== At4g22730 (Leucine-rich repeat protein kinase family protein) in Arabidopsis thaliana ==

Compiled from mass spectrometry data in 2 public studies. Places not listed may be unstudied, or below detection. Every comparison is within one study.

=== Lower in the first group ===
* roots of 11-day-old Arabidopsis thaliana seedlings | 10 mM KNO3 vs 1 mM KNO3, in anac mutant | 260x (n=3)

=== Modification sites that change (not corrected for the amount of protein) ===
* S350 phosphorylation (AT4G22730): Arabidopsis thaliana suspension cell cultures | phosphite vs phosphate-starved | 6.1x higher (n=3)
* S350 phosphorylation (AT4G22730): Arabidopsis thaliana suspension cell cultures | phosphate vs phosphite | 5.1x lower (n=3)